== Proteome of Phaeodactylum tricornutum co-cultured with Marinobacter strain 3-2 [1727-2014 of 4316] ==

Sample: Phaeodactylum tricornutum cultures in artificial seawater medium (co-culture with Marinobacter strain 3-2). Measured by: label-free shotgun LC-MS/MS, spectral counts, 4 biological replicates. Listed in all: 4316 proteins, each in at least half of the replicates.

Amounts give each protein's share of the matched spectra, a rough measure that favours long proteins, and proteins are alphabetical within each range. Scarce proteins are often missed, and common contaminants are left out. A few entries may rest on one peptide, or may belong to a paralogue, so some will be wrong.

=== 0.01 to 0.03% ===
gene_or_accession	protein_name	organism
2785629309	Ga0264245_0582 amino acid ABC transporter substrate-binding protein (PAAT family)	Marinobacter sp.
2785630587	Ga0264245_1860 uncharacterized protein DUF3359	Marinobacter sp.
2785630741	Ga0264245_2014 ATP synthase F1 subcomplex alpha subunit	Marinobacter sp.
2785632413	Ga0264245_3686 virulence factor lipase-like protein	Marinobacter sp.
ACL1	Precursor of ligase long chain acyl-coa ligase {ECO:0000313	
AROB	3-dehydroquinate synthase {ECO:0000313	
DHC1	Predicted protein {ECO:0000313	
EIF6	Eukaryotic translation initiation factor 6 {ECO:0000256	
FBPC3	Fructose-1,6-bisphosphatase {ECO:0000313	
FTRB	Ferredoxin-thioredoxin reductase, catalytic chain {ECO:0000256	
FUM1	Precursor of fumarase fumarase {ECO:0000313	
GLRXC2	Glutaredoxin {ECO:0000313	
HSP40C	Chaperone, dnaj-like protein {ECO:0000313	
HUFD2	Predicted protein {ECO:0000313	
LHCR8	Protein fucoxanthin chlorophyll a/c protein {ECO:0000313	
MMSDH	Methylmalonate semialdhyde dehydrogenase {ECO:0000313	
NTT3	Nucleotide transporter 3 {ECO:0000313	
PFK1	Pyrophosphate-dependent phosphofructose kinase {ECO:0000313	
PGM_2	Phosphoglucomutase {ECO:0000313	
Phatr3_draftJ1384.p1	Predicted protein {ECO:0000313	
Phatr3_draftJ1655.p1	Predicted protein {ECO:0000313	
Phatr3_draftJ1686.p1	Predicted protein {ECO:0000313	
Phatr3_draftJ706.p1		
Phatr3_draftJ920.p1	Predicted protein {ECO:0000313	
Phatr3_EG00157.p1		
Phatr3_EG00195.p1		
Phatr3_EG00410.p1		
Phatr3_EG00589.p1		
Phatr3_EG00999.p1		
Phatr3_EG01012.p1		
Phatr3_EG01275.p1		
Phatr3_EG01286.p1		
Phatr3_EG01287.p1		
Phatr3_EG01459.p1		
Phatr3_EG01563.p1		
Phatr3_EG01670.p1		
Phatr3_EG01672.p1		
Phatr3_EG01719.p1		
Phatr3_EG01781.p1		
Phatr3_EG02172.p1	Predicted protein {ECO:0000313	
Phatr3_EG02247.p1	Predicted protein {ECO:0000313	
Phatr3_EG02268.p1	Predicted protein {ECO:0000313	
Phatr3_EG02315.p1	Predicted protein {ECO:0000313	
Phatr3_EG02328.p1	Predicted protein {ECO:0000313	
Phatr3_EG02374.p1	alpha-1,2-Mannosidase {ECO:0000256	
Phatr3_EG02434.p1		
Phatr3_EG02486.p1	Predicted protein {ECO:0000313	
Phatr3_EG02542.p1		
Phatr3_EG02584.p1	Predicted protein {ECO:0000313	
Phatr3_EG02617.p1	Predicted protein {ECO:0000313	
Phatr3_EG02648.p1	Predicted protein {ECO:0000313	
Phatr3_EG02655.p1	Fasciclin domain-containing protein {ECO:0000313	
Phatr3_EG02663.p1	Predicted protein {ECO:0000313	
Phatr3_J10024.p1		
Phatr3_J10216.p1	Predicted protein {ECO:0000313	
Phatr3_J10363.p1	Predicted protein {ECO:0000313	
Phatr3_J11363.p1	Predicted protein {ECO:0000313	
Phatr3_J11391.p1	Predicted protein {ECO:0000313	
Phatr3_J11402.p1	Predicted protein {ECO:0000313	
Phatr3_J11459.p1	Predicted protein {ECO:0000313	
Phatr3_J11850.p1		
Phatr3_J11934.p1	Predicted protein {ECO:0000313	
Phatr3_J12330.p1	2-C-methyl-D-erythritol 2,4-cyclodiphosphate synthase {ECO:0000256	
Phatr3_J12595.p1	Methionine aminopeptidase {ECO:0000256	
Phatr3_J13005.p1	Glutathione peroxidase {ECO:0000256	
Phatr3_J13095.p1	Predicted protein {ECO:0000313	
Phatr3_J13360.p1	Predicted protein {ECO:0000313	
Phatr3_J13365.p1		
Phatr3_J13511.p1	Predicted protein {ECO:0000313	
Phatr3_J13602.p1	Predicted protein {ECO:0000313	
Phatr3_J14230.p1	Anthranilate phosphoribosyltransferase {ECO:0000313	
Phatr3_J14301.p1	Predicted protein {ECO:0000313	
Phatr3_J14327.p1	Predicted protein {ECO:0000313	
Phatr3_J14427.p1	Predicted protein {ECO:0000313	
Phatr3_J14478.p1	Predicted protein {ECO:0000313	
Phatr3_J14535.p1	Predicted protein {ECO:0000313	
Phatr3_J14626.p1	Predicted protein {ECO:0000313	
Phatr3_J14770.p1	Predicted protein {ECO:0000313	
Phatr3_J15081.p1		
Phatr3_J15472.p1	Predicted protein {ECO:0000313	
Phatr3_J15613.p1	Predicted protein {ECO:0000313	
Phatr3_J16052.p1	Predicted protein {ECO:0000313	
Phatr3_J16633.p1	Predicted protein {ECO:0000313	
Phatr3_J16649.p1	Predicted protein {ECO:0000313	
Phatr3_J16982.p1	Predicted protein {ECO:0000313	
Phatr3_J17172.p1		
Phatr3_J17215.p1	Predicted protein {ECO:0000313	
Phatr3_J17304.p1		
Phatr3_J18239.p1		
Phatr3_J1875.p1	Predicted protein {ECO:0000313	
Phatr3_J18899.p1	Serine/threonine-protein phosphatase {ECO:0000256	
Phatr3_J19615.p1	Predicted protein {ECO:0000313	
Phatr3_J19982.p1		
Phatr3_J20885.p1	Predicted protein {ECO:0000313	
Phatr3_J21296.p1	Biotin synthase {ECO:0000313	
Phatr3_J22797.p1	Predicted protein {ECO:0000313	
Phatr3_J22803.p1		
Phatr3_J23292.p1	L-galactono-1,4-lactone dehydrogenase {ECO:0000313	
Phatr3_J23646.p1	Predicted protein {ECO:0000313	
Phatr3_J24783.p1	Predicted protein {ECO:0000313	
Phatr3_J25420.p1	Predicted protein {ECO:0000313	
Phatr3_J29011.p1	Predicted protein {ECO:0000313	
Phatr3_J2936.p1		
Phatr3_J3061.p1	Predicted protein {ECO:0000313	
Phatr3_J31322.p1	Predicted protein {ECO:0000313	
Phatr3_J3137.p1	Predicted protein {ECO:0000313	
Phatr3_J3140.p1	Predicted protein {ECO:0000313	
Phatr3_J31987.p1	Predicted protein {ECO:0000313	
Phatr3_J32471.p1	Predicted protein {ECO:0000313	
Phatr3_J32813.p1	Predicted protein {ECO:0000313	
Phatr3_J33530.p1	Predicted protein {ECO:0000313	
Phatr3_J33535.p1	Predicted protein {ECO:0000313	
Phatr3_J33920.p1	Predicted protein {ECO:0000313	
Phatr3_J34590.p1	Predicted protein {ECO:0000313	
Phatr3_J34630.p1	Predicted protein {ECO:0000313	
Phatr3_J34932.p1	Predicted protein {ECO:0000313	
Phatr3_J35579.p1	Predicted protein {ECO:0000313	
Phatr3_J35627.p1	Predicted protein {ECO:0000313	
Phatr3_J36103.p1	Predicted protein {ECO:0000313	
Phatr3_J36168.p1	Predicted protein {ECO:0000313	
Phatr3_J36711.p1		
Phatr3_J36721.p1		
Phatr3_J36743.p1	Predicted protein {ECO:0000313	
Phatr3_J37835.p1	Predicted protein {ECO:0000313	
Phatr3_J3851.p1	Predicted protein {ECO:0000313	
Phatr3_J38724.p1	Predicted protein {ECO:0000313	
Phatr3_J39131.p1	Predicted protein {ECO:0000313	
Phatr3_J3924.p1	Ubiquitin carboxyl-terminal hydrolase {ECO:0000256	
Phatr3_J39282.p1	Predicted protein {ECO:0000313	
Phatr3_J39325.p1	Predicted protein {ECO:0000313	
Phatr3_J40368.p1	Predicted protein {ECO:0000313	
Phatr3_J41069.p1	Predicted protein {ECO:0000313	
Phatr3_J41238.p1	Predicted protein {ECO:0000313	
Phatr3_J41745.p1	Predicted protein {ECO:0000313	
Phatr3_J42018.p1	Ferredoxin--NADP reductase {ECO:0000256	
Phatr3_J42329.p1	Predicted protein {ECO:0000313	
Phatr3_J42496.p1	Predicted protein {ECO:0000313	
Phatr3_J42559.p1	Predicted protein {ECO:0000313	
Phatr3_J42606.p1	Predicted protein {ECO:0000313	
Phatr3_J42625.p1	Predicted protein {ECO:0000313	
Phatr3_J42746.p1	Predicted protein {ECO:0000313	
Phatr3_J42770.p1	Predicted protein {ECO:0000313	
Phatr3_J42794.p1	Predicted protein {ECO:0000313	
Phatr3_J42828.p1	Predicted protein {ECO:0000313	
Phatr3_J42949.p1	Predicted protein {ECO:0000313	
Phatr3_J42958.p1	Predicted protein {ECO:0000313	
Phatr3_J42970.p1	Predicted protein {ECO:0000313	
Phatr3_J43106.p1	Predicted protein {ECO:0000313	
Phatr3_J43131.p1	Predicted protein {ECO:0000313	
Phatr3_J43140.p1	Predicted protein {ECO:0000313	
Phatr3_J43176.p1	Predicted protein {ECO:0000313	
Phatr3_J43181.p1	Predicted protein {ECO:0000313	
Phatr3_J43356.p1	Predicted protein {ECO:0000313	
Phatr3_J43420.p1	Predicted protein {ECO:0000313	
Phatr3_J43425.p1	Predicted protein {ECO:0000313	
Phatr3_J43698.p1	Predicted protein {ECO:0000313	
Phatr3_J43709.p1	Predicted protein {ECO:0000313	
Phatr3_J43786.p1	Predicted protein {ECO:0000313	
Phatr3_J43976.p1	Predicted protein {ECO:0000313	
Phatr3_J44023.p1	Predicted protein {ECO:0000313	
Phatr3_J44036.p1	Predicted protein {ECO:0000313	
Phatr3_J44046.p1	Predicted protein {ECO:0000313	
Phatr3_J44139.p1	Predicted protein {ECO:0000313	
Phatr3_J4423.p1		
Phatr3_J44249.p1	Predicted protein {ECO:0000313	
Phatr3_J44323.p1	Predicted protein {ECO:0000313	
Phatr3_J44399.p1	Predicted protein {ECO:0000313	
Phatr3_J44427.p1	Predicted protein {ECO:0000313	
Phatr3_J44485.p1	Predicted protein {ECO:0000313	
Phatr3_J44489.p1	Predicted protein {ECO:0000313	
Phatr3_J44529.p1	Predicted protein {ECO:0000313	
Phatr3_J44585.p1	Peptidyl-prolyl cis-trans isomerase {ECO:0000256	
Phatr3_J44659.p1	Predicted protein {ECO:0000313	
Phatr3_J44773.p1	Predicted protein {ECO:0000313	
Phatr3_J44831.p1	Predicted protein {ECO:0000313	
Phatr3_J44894.p1	Predicted protein {ECO:0000313	
Phatr3_J44898.p1	Predicted protein {ECO:0000313	
Phatr3_J44899.p1	Predicted protein {ECO:0000313	
Phatr3_J44949.p1	Predicted protein {ECO:0000313	
Phatr3_J44968.p1	Predicted protein {ECO:0000313	
Phatr3_J45058.p1	Predicted protein {ECO:0000313	
Phatr3_J45164.p1	Predicted protein {ECO:0000313	
Phatr3_J45230.p1	Predicted protein {ECO:0000313	
Phatr3_J45431.p1	Predicted protein {ECO:0000313	
Phatr3_J45589.p1	Predicted protein {ECO:0000313	
Phatr3_J45689.p1	Predicted protein {ECO:0000313	
Phatr3_J45887.p1	Predicted protein {ECO:0000313	
Phatr3_J46071.p1	Predicted protein {ECO:0000313	
Phatr3_J46382.p1	Predicted protein {ECO:0000313	
Phatr3_J46406.p1	Predicted protein {ECO:0000313	
Phatr3_J46429.p1	Predicted protein {ECO:0000313	
Phatr3_J46468.p1		
Phatr3_J46483.p1	Predicted protein {ECO:0000313	
Phatr3_J46600.p1	Predicted protein {ECO:0000313	
Phatr3_J46687.p1	Predicted protein {ECO:0000313	
Phatr3_J46690.p1	Predicted protein {ECO:0000313	
Phatr3_J46698.p1	Predicted protein {ECO:0000313	
Phatr3_J46726.p1	Predicted protein {ECO:0000313	
Phatr3_J46727.p1	Predicted protein {ECO:0000313	
Phatr3_J46878.p1	Predicted protein {ECO:0000313	
Phatr3_J46897.p1	Predicted protein {ECO:0000313	
Phatr3_J46903.p1	Predicted protein {ECO:0000313	
Phatr3_J46912.p1		
Phatr3_J46991.p1	Predicted protein {ECO:0000313	
Phatr3_J47022.p1	Predicted protein {ECO:0000313	
Phatr3_J47039.p1	Predicted protein {ECO:0000313	
Phatr3_J47249.p1	Predicted protein {ECO:0000313	
Phatr3_J47328.p1	Predicted protein {ECO:0000313	
Phatr3_J47373.p1	Predicted protein {ECO:0000313	
Phatr3_J47393.p1	Predicted protein {ECO:0000313	
Phatr3_J47573.p1	Predicted protein {ECO:0000313	
Phatr3_J47648.p1	Predicted protein {ECO:0000313	
Phatr3_J47655.p1	Predicted protein {ECO:0000313	
Phatr3_J47998.p1	Predicted protein {ECO:0000313	
Phatr3_J48025.p1	Predicted protein {ECO:0000313	
Phatr3_J48084.p1	Predicted protein {ECO:0000313	
Phatr3_J48181.p1	Predicted protein {ECO:0000313	
Phatr3_J48305.p1	Predicted protein {ECO:0000313	
Phatr3_J48445.p1	Predicted protein {ECO:0000313	
Phatr3_J48457.p1	Predicted protein {ECO:0000313	
Phatr3_J48552.p1	Predicted protein {ECO:0000313	
Phatr3_J48625.p1	Predicted protein {ECO:0000313	
Phatr3_J48802.p1	Predicted protein {ECO:0000313	
Phatr3_J48806.p1	Predicted protein {ECO:0000313	
Phatr3_J48850.p1	Predicted protein {ECO:0000313	
Phatr3_J48864.p1	Reductase with NAD or NADP as acceptor {ECO:0000313	
Phatr3_J48876.p1	Predicted protein {ECO:0000313	
Phatr3_J48923.p1	Predicted protein {ECO:0000313	
Phatr3_J49064.p1	Predicted protein {ECO:0000313	
Phatr3_J49065.p1	Predicted protein {ECO:0000313	
Phatr3_J49086.p1	Predicted protein {ECO:0000313	
Phatr3_J49091.p1	Predicted protein {ECO:0000313	
Phatr3_J49112.p1	Predicted protein {ECO:0000313	
Phatr3_J49127.p1	Predicted protein {ECO:0000313	
Phatr3_J49160.p1	Predicted protein {ECO:0000313	
Phatr3_J49177.p1	Predicted protein {ECO:0000313	
Phatr3_J49254.p1	Predicted protein {ECO:0000313	
Phatr3_J49342.p1	Predicted protein {ECO:0000313	
Phatr3_J49401.p1	Predicted protein {ECO:0000313	
Phatr3_J49415.p1	Predicted protein {ECO:0000313	
Phatr3_J49578.p1	Predicted protein {ECO:0000313	
Phatr3_J49673.p1	Predicted protein {ECO:0000313	
Phatr3_J49686.p1	Predicted protein {ECO:0000313	
Phatr3_J49726.p1	Predicted protein {ECO:0000313	
Phatr3_J49774.p1	Predicted protein {ECO:0000313	
Phatr3_J49782.p1	Predicted protein {ECO:0000313	
Phatr3_J49829.p1	Predicted protein {ECO:0000313	
Phatr3_J49832.p1		
Phatr3_J49903.p1	Predicted protein {ECO:0000313	
Phatr3_J50014.p1	Predicted protein {ECO:0000313	
Phatr3_J50336.p1	Predicted protein {ECO:0000313	
Phatr3_J50701.p1	Predicted protein {ECO:0000313	
Phatr3_J50914.p1	Predicted protein {ECO:0000313	
Phatr3_J51604.p1	Predicted protein {ECO:0000313	
Phatr3_J51830.p1	Methylmalonyl-coa mutase {ECO:0000313	
Phatr3_J52603.p1	Predicted protein {ECO:0000313	
Phatr3_J55153.p1	Pap-fibrillin-ii {ECO:0000313	
Phatr3_J5769.p1	Predicted protein {ECO:0000313	
Phatr3_J6402.p1	Predicted protein {ECO:0000313	
Phatr3_J6457.p1	Predicted protein {ECO:0000313	
Phatr3_J6807.p1	Predicted protein {ECO:0000313	
Phatr3_J7018.p1	Predicted protein {ECO:0000313	
Phatr3_J7292.p1	Predicted protein {ECO:0000313	
Phatr3_J8363.p1	Predicted protein {ECO:0000313	
Phatr3_J8445.p1	Predicted protein {ECO:0000313	
Phatr3_J8821.p1	Predicted protein {ECO:0000313	
Phatr3_J8840.p1	Predicted protein {ECO:0000313	
Phatr3_J8976.p1	Predicted protein {ECO:0000313	
Phatr3_J9005.p1	Predicted protein {ECO:0000313	
Phatr3_J9200.p1	Predicted protein {ECO:0000313	
Phatr3_J9241.p1	Predicted protein {ECO:0000313	
Phatr3_J9411.p1	30S ribosomal protein S15 {ECO:0000256	
Phatr3_J9829.p1	Predicted protein {ECO:0000313	
Phatr3_J9894.p1	Predicted protein {ECO:0000313	
PHATRDRAFT_22622	Translation factor GUF1 homolog, mitochondrial	Phaeodactylum tricornutum
PHATRDRAFT_30770	Cytochrome b5	Phaeodactylum tricornutum
PHYH	Phytanoyl-coa dioxygenase {ECO:0000313	
PLS1	Phospholipid scramblase {ECO:0000313	
PMI1	Mannose-6-phosphate isomerase {ECO:0000256	
PPP5	PP5/FYPP plant-like protein {ECO:0000313	
RAB18	Predicted protein {ECO:0000313	
RPA2	Predicted protein {ECO:0000313	
RPN10	Regulatory proteasome non-atpase subunit 10 {ECO:0000313	
SKP1_1	Predicted protein {ECO:0000313	
TIC55	Tic55 component of chloroplast import machinery {ECO:0000313	
TPT2	Triose phosphate/phosphate translocator {ECO:0000313	
TRD3		
ycf4	Photosystem I assembly protein Ycf4	Phaeodactylum tricornutum